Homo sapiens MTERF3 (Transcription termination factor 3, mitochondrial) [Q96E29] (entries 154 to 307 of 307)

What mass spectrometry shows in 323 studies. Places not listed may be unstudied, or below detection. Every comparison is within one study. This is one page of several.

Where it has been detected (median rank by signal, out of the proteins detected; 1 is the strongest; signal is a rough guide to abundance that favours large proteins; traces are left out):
embryoid bodies: no. 4500 of 7200 (1 study)
NCI-H1975 cells: no. 4700 of 7900 (1 study)
renal proximal tubular epithelial cells (Homo sapiens with BK polyomavirus): no. 4200 of 6400 (1 study)
GP2d cells: no. 4200 of 6200 (1 study)
NCI-H2030 cells: no. 4700 of 7900 (1 study)
MDA-MB-231 cells: no. 4300 of 6600 (9 studies, middle half 3500 to 5000)
SK-MEL-147 cells: no. 4800 of 8000 (1 study)
renal proximal tubular epithelial cells: no. 4300 of 6400 (1 study)
NCI-H929 cells: no. 4900 of 8500 (1 study)
SNU-C5 cells (Homo sapiens with Escherichia coli): no. 5100 of 9100 (1 study)
Flp-In 293 cells: no. 4700 of 7700 (1 study)
colorectal cancer organoids: no. 4300 of 6400 (1 study)
T24 cells: no. 4800 of 7700 (2 studies, 3400 to 6200)
1BR3-hTERT cells: no. 4700 of 7400 (1 study)
IMR-90 cells: no. 4700 of 7500 (1 study)
SNU-C5 cells: no. 4900 of 8000 (1 study)
Jurkat cells: no. 4900 of 8000 (4 studies, 4500 to 5200)
HFFF2 cells (Homo sapiens with Human betaherpesvirus 5): no. 4500 of 6800 (1 study)
MEL202 R625G-DEG cells: no. 4900 of 7900 (1 study)
HMy2.C1R cells: no. 4900 of 7700 (1 study)
valve interstitial cells: no. 4800 of 7600 (1 study)
NALM-6 cells: no. 5000 of 8100 (1 study)
EBC-1 cells: no. 4700 of 7100 (1 study)
Huh7 cells (Homo sapiens with SARS coronavirus): no. 4500 of 6500 (1 study)
foreskin fibroblasts: no. 5400 of 9000 (1 study)
SW1990 cells: no. 4800 of 7000 (1 study)
SW480 cells: no. 5100 of 7900 (5 studies, 3600 to 5500)
MCF7 and T47D cells: no. 5000 of 7400 (1 study)
RC-K8 cells: no. 5100 of 7800 (1 study)
PSN1 cells: no. 5500 of 8900 (1 study)
MEG-01 cells: no. 5100 of 7400 (1 study)
HEK293 Flp-In cells: no. 5700 of 8400 (1 study)
OPM-2 cells: no. 5600 of 8100 (1 study)
trophectoderm-like cells: no. 5800 of 8600 (1 study)

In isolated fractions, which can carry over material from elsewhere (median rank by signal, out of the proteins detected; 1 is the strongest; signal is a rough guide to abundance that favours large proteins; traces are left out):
SU-DHL-5 cells, chromatin: no. 180 of 3400 (1 study)
K562 cells, mitochondria: no. 640 of 3100 (1 study)
HEK293 cells, mitochondria: no. 780 of 3000 (2 studies, 410 to 1200)
PC-3 cells, membranes: no. 980 of 4600 (1 study)

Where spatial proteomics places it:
mitochondrion: U2OS cells, Flp-In 293 cells, HEK293 cells, THP-1 cells, CFBE41o- cells, A549 cells

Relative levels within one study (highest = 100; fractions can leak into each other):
biliary tract cancer cell lines 100, upper aerodigestive tract cancer cell lines 59, soft tissue cancer cell lines 57, thyroid cancer cells 55, down to stomach cancer cell lines 30
HCC2157 cells 100, BT-549 cells 72, HCC1599 cells 71, HCC1937 cells 67, down to SUM185PE cells 48
RKO cells 100, induced pluripotent stem cells 47, HT-29 cells 40
SH-4 cells 100, SK-MEL-1 cells 62, G-361 cells 53, SK-MEL-3 cells 52, down to RPMI-7951 cells 20
697 cells 100, SUP-B15 cells 72, SEM cells 71, COG-LL-356h cells 70, down to TALL-104 cells 31
SU.86.86 cells 100, KYSE-270 cells 43, COR-L24 cells 25, TT cells 21
HCT116 cells 100, HEK293T cells 47, U2OS cells 34, RPE1 cells 28
HepG2 cells 100, PH5CH hepatocytes 87, HuH-1 cells 83, PLC/PRF/5 cells 81, down to SNU-387 cells 20
K562 cells 100, MCF7 cells 84, LNCaP cells 67, A549 cells 64, down to Jurkat cells 10
PH5CM-LTb1 cells 100, PH5CH-LTm cells 95, HepG2 cells 49, PH5CH cells 43, down to SNU-387 cells 10
fractions of MDA-MB-231 cells: motile vesicles 100, blebbisomes 61, large extracellular vesicles 14, small extracellular vesicles 2

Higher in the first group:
human 22Rv1 prostate cancer cells vs human RWPE-1 benign prostate epithelial cells | 22Rv1 prostate cancer cells vs benign RWPE-1 cells, both in MEM | 2.3x (n=3)
human A549 cells | NS1 G184R vs NS1 G184 virus (dsRNA-binding mutant, F103/M106 background) | 1.7x (n=6)
differentiated polarized monolayers of human ARPE-19 cells | LPS (24 h) vs untreated | 1.7x (n=3)
primary B cells isolated from human peripheral blood and cultured | EBV infection (2 days) vs uninfected | 3.1x (n=3)
primary B cells isolated from human peripheral blood and cultured | EBV infection (4 days) vs uninfected | 4x (n=3)
primary B cells isolated from human peripheral blood and cultured | EBV infection (7 days) vs uninfected | 2.9x (n=3)
primary B cells isolated from human peripheral blood and cultured | EBV infection (14 days) vs uninfected | 2.1x (n=3)
primary B cells isolated from human peripheral blood and cultured | EBV infection (28 days) vs uninfected | 2.1x (n=3)
human HEK293T cells | HBO1 overexpression vs empty vector | quantified only in HBO1 overexpression (n=3)
human HMC3 microglial cells | narciclasine (24 h) vs DMSO | 1.5x (n=3)
human LNCaP prostate cancer cells vs human RWPE-1 benign prostate epithelial cells | LNCaP prostate cancer cells vs benign RWPE-1 cells, both in MEM | 2x (n=3)
human MDA-MB-231 triple-negative breast cancer cells | radioresistant vs parental (radiosensitive) | 2.1x (n=3)
human MM.1S multiple myeloma cells | E14 (1 µM, 18 h) vs DMSO | 1.6x (n=4)
human PC3 prostate cancer cells vs human RWPE-1 benign prostate epithelial cells | PC3 prostate cancer cells vs benign RWPE-1 cells, both in MEM | 1.8x (n=3)
human RC-K8 lymphoma cell clones | ZNF217 knockout vs wild type | 1.5x (n=4)

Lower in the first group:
human 1BR3-hTERT immortalized fibroblasts | 6 Gy irradiation (48 h) vs untreated, in PBRM1 knockout cells | 1.5x (n=2)
human A375 melanoma cells | CR-1-31-B (10 nM, 36 h) vs DMSO | 1.6x (n=4)
human A549 cells | PR8 wild-type influenza A virus infection vs mock | 2.7x (n=6)
human A549 cells | PR8 virus with NS1 F103/M106 infection vs mock | 2x (n=6)
cultured human cancer cells | IMT1 (48 h) vs untreated | 1.6x (n=5)
10-week cortical organoids differentiated from human induced pluripotent stem cells vs human induced pluripotent stem cells (UCLiOO017-A-1 line) | cortical organoids (IDMA medium) vs undifferentiated iPSCs | quantified only in iPSC (n=3)
cultured human cells | covalent PIN1 inhibitor CL41 vs DMSO | 1.6x (n=2)
cultured human cells | covalent PIN1 inhibitor CL71 vs DMSO | 1.4x (n=2)
cultured human cells | FBL knockdown vs scrambled control, 96 h | 1.4x (n=3)
embryoid bodies differentiated from human HS980 embryonic stem cells vs human HS980 embryonic stem cells | embryoid body differentiation vs undifferentiated stem cells | 2.1x (n=3)
human HCCLM3 hepatocellular carcinoma cells | TGFB1 (10 ng/mL, 48 h) vs untreated | 2.8x (n=3)
human HCT116 colorectal cancer cells | BRG1 knockout after 8 months vs early time point | 1.4x (n=2)
human HCT116 cells with auxin-inducible degron-tagged UPF1 | auxin-induced UPF1 depletion (24 h) vs DMSO | 1.7x (n=4)
human HEK293 cells | COX6B1 knockout vs wild type | 2x (n=3)
human HEK293 cells | ATP5F1B knockout vs wild type | 1.9x (n=3)
human HEK293 cells | SDHA knockout vs control | 1.7x (n=3)
human HEK293T cells | chronic heat stress 39 °C for 1 day vs 37 °C, Hsp90α knockout | 2.6x (n=3)
human HEK293T cells | chronic heat stress 39 °C for 4 days vs 37 °C, Hsp90α knockout | 2.6x (n=3)
human HEK293T cells | chronic heat stress 39 °C for 1 day vs 37 °C, Hsp90β knockout | 2.9x (n=3)
human HEK293T cells | chronic heat stress 39 °C for 4 days vs 37 °C, Hsp90β knockout | 2.3x (n=3)
human HEK293T cells | NDUFB10 knockout vs wild type | 1.7x (n=3)
CD34-positive hematopoietic stem cells from mobilized peripheral blood of healthy donors, expanded in vitro | 14 days on 2D polystyrene vs day 0 | 2.5x (n=4)
CD34-positive hematopoietic stem cells from mobilized peripheral blood of healthy donors, expanded in vitro | 14 days on 3D PDMS scaffolds vs day 0 | 1.8x (n=4)
human HFFF-TERT telomerase-immortalised foreskin fibroblasts | MVA infection with cytosine arabinoside (18 h) vs mock-infected | 2.3x (n=2)
human HT29 colorectal cancer cells | PHD2 and GSTP1 double knockout vs control | 1.8x (n=3)
proliferative early-passage human IMR90 lung fibroblasts | serum starvation (0.01% FBS, 1 day) vs complete medium | 1.6x (n=3)
induced hepatocytes differentiated from human iPSCs in culture vs human induced pluripotent stem cells | induced hepatocytes vs iPSCs, both control | quantified only in iPSC control (n=5)
human hiPSC-derived Ngn2-induced neurons vs human hiPSCs | Ngn2-induced neurons (18 days) vs hiPSCs | 4.7x (n=2)
H9 human embryonic stem cells differentiating into induced neurons by NGN2 induction | day 4 vs day 0 of neuronal differentiation | 1.4x (n=2)
H9 human embryonic stem cells differentiating into induced neurons by NGN2 induction | day 6 vs day 0 of neuronal differentiation | 1.9x (n=2)
H9 human embryonic stem cells differentiating into induced neurons by NGN2 induction | day 8 vs day 0 of neuronal differentiation | 2.7x (n=2)
H9 human embryonic stem cells differentiating into induced neurons by NGN2 induction | day 10 vs day 0 of neuronal differentiation | 3.2x (n=2)
H9 human embryonic stem cells differentiating into induced neurons by NGN2 induction | day 12 vs day 0 of neuronal differentiation | 3.7x (n=2)
human iPSC-derived cells carrying doxycycline-inducible NGN2, cultured feeder-free | day 7 of neuronal induction vs undifferentiated iPSCs | 2.4x (n=3)
human iPSC-derived cells carrying doxycycline-inducible NGN2, cultured feeder-free | day 14 of neuronal induction vs undifferentiated iPSCs | 2x (n=3)
human iPSC-derived cardiomyocytes | day 60 vs day 5 of maturation, wild type | quantified only in WT day 5 (n=3)
human iPSC-derived endothelial cells vs human induced pluripotent stem cells | iPSC-derived endothelial cells (day 21) vs undifferentiated iPSCs | 2.2x (n=3)
human induced pluripotent stem cells differentiated into keratinocytes in culture | day 17 of differentiation vs day 0 | 2.1x (n=5)
human KOLF2.1J iPSCs differentiated into neurons in culture | day 7 of neuronal differentiation vs undifferentiated iPSCs | 2.6x (n=5)
human KOLF2.1J iPSCs differentiated into neurons in culture | day 10 of neuronal differentiation vs undifferentiated iPSCs | 5.2x (n=5)
human KOLF2.1J iPSCs differentiated into neurons in culture | day 14 of neuronal differentiation vs undifferentiated iPSCs | 3.1x (n=5)
human KOLF2.1J iPSCs differentiated into neurons in culture | day 21 of neuronal differentiation vs undifferentiated iPSCs | 2.6x (n=5)
human KOLF2.1J iPSCs differentiated into neurons in culture | day 28 of neuronal differentiation vs undifferentiated iPSCs | 4.8x (n=5)
human NGN3-inducible iPSC-derived neurons (NGN3m line) differentiated in culture | day 1 vs day 0 of doxycycline-induced NGN3 differentiation | 1.7x (n=3)
human iPSC-derived (KOLF2.1J) neurons differentiated for 21 days | H1N1 (MOI 5, 48 h) vs mock infection | 1.8x (n=3)
human Ff-I01 iPSCs differentiated into hepatocyte-like cells in 2D culture | day 4 of differentiation vs day 0 iPSCs | 1.8x (n=2)
human Ff-I01 iPSCs differentiated into hepatocyte-like cells in 2D culture | day 7 of differentiation vs day 0 iPSCs | 1.4x (n=3)
human Ff-I01 iPSCs differentiated into hepatocyte-like cells in 2D culture | day 9 of differentiation vs day 0 iPSCs | 1.7x (n=3)
human Ff-I01 iPSCs differentiated into hepatocyte-like cells in 2D culture | day 11 of differentiation vs day 0 iPSCs | 1.7x (n=3); this study has 3 more such comparisons
NP-40-soluble proteins of human K562 cells | heat shock (2 h recovery) vs mock shock | 1.3x (n=3)
immortalized human KM155C25 skeletal muscle satellite cells | differentiation day 1 (24 h) vs proliferating myoblasts (day -1) | 1.3x (n=3)
human LUHMES cells differentiated towards neurons in culture | day 15 of differentiation vs day 0, wild type | 3.9x (n=3)
human MCF10A cells | TGF-β1 (10 days) vs untreated | 1.9x (n=2)
human MDA-MB-231 breast cancer cells | palbociclib (7 days) vs DMSO, in serum-containing medium | 1.6x (n=2)
human MDA-MB-231 breast cancer cells | palbociclib (7 days) vs DMSO, serum-free medium for the last 24 h | 1.5x (n=3)
human MM.1S multiple myeloma cells | palbociclib (24 h) vs DMSO | 1.4x (n=2)
human MM.1S multiple myeloma cells | YKL-06-102 (24 h) vs DMSO | 1.3x (n=2)
human NCI-H1944 lung adenocarcinoma cells | IFN-γ (48 h) vs no IFN-γ, both with negative control siRNA | 1.3x (n=3)
human NCI-H1944 lung adenocarcinoma cells | IFN-γ (48 h) vs no IFN-γ, both with PTP4A1 siRNA | 1.4x (n=3)
human PaTu-8902 pancreatic cancer cells | 5 uM brequinar (7 days) vs DMSO | 1.9x (n=3)
human PC3 cells | compound T (48 h) vs DMSO | 2.1x (n=3)
human ReNcell neural stem cells differentiated into neurons | day 3 vs day 0 of neuronal induction, 2D culture | 2.5x (n=2)
human ReNcell neural stem cells differentiated into neurons | day 8 vs day 0 of neuronal induction, 2D culture | 2.4x (n=2)
human ReNcell neural stem cells differentiated into neurons | day 18 vs day 0 of neuronal induction, 2D culture | 1.8x (n=2)
human ReNcell neural stem cells differentiated into neurons | day 3 vs day 0 of neuronal induction, 3D culture | 1.4x (n=2); this study has 2 more such comparisons
human RPE1 cells arrested in G1 with palbociclib | palbociclib 6 days vs 2 days | 1.7x (n=3)
in vitro differentiated human SGBS adipocytes | 10 µM TBBPA vs DMSO (8 days) | 1.6x (n=4)
human SH-SY5Y neuroblastoma cells | differentiation for 10 days vs undifferentiated, wild type | 1.5x (n=3)
human SUM159 breast cancer cells | MZ1-resistant vs parental | 1.6x (n=4)
human SW1222 colorectal cancer cells | hypoxia vs normoxia, both at pH 6.4 | 1.9x (n=3)
human SW1222 colorectal cancer cells | acidic pH 6.4 vs pH 7.4, both in hypoxia | 1.6x (n=3)
PMA-differentiated human THP-1 macrophages | MVA infection (12 h) vs mock-infected (12 h) | 1.4x (n=2)
PMA-differentiated human THP-1 macrophages | MVA infection with cytosine arabinoside (12 h) vs mock-infected (12 h) | 1.4x (n=2)
human U1 promonocytic cells latently infected with HIV-1 | prostratin vs untreated | 1.4x (n=3)
human U1 promonocytic cells latently infected with HIV-1 | DON vs untreated | 2x (n=3)
human U1 promonocytic cells latently infected with HIV-1 | DON plus prostratin vs untreated | 2x (n=3)
human U937 promonocytic cells | DON vs untreated | 1.4x (n=3)
human U937 promonocytic cells | DON plus prostratin vs untreated | 1.4x (n=3)
human WI-38 fibroblast cells | aging vs control | 1.9x

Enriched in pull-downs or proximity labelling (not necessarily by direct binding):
APEX2 proximity-labelling streptavidin pull-downs from human HEK293 Flp-In T-REx cells | APEX2-ULK1 vs APEX2 alone, both with FIP200 siRNA | 2.6x (n=3)
anti-FLAG pull-downs from human HEK293T cells | NDUFAB1-FLAG pull-down vs wild-type control pull-down | 4.4x (n=3)
anti-HA pull-downs from human Huh7.5 hepatoma cells | HA-tagged IGF2BP2 pull-down vs empty-vector control pull-down, mock-infected | quantified only in IGF2BP2 mock (n=5)

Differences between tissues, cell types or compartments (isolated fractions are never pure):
Homo sapiens CD4+ T cells | membrane/organelle fraction vs cytosol, resting cells | 2.9x higher (n=3)
Homo sapiens | HCT116 vs HCT15 cells, both with BSA vehicle | 1.9x higher (n=6)
Homo sapiens | HLE cells vs PH5CH hepatocytes | 1.6x lower (n=3)
extracellular vesicles from human MDA-MB-231 breast cancer cells | MoVes vs small EVs | 46x higher (n=3)
human neural stem cells | nucleus vs whole cell input | 1.9x lower (n=4)
human neural stem cells | nucleus vs cytosol | 1.8x lower (n=4)
Homo sapiens | RKO cells vs iPSCs | 2.1x higher (n=3)